Hordeum vulgare A0A287U7L4 – Uncharacterized protein

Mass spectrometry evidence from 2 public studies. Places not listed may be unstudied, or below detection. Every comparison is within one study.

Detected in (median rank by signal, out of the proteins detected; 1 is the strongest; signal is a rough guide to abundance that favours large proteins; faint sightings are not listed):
* root; #540 of 1900 (1 study)
* shoot; #580 of 1800 (1 study)
* root tip; #1100 of 3900 (1 study)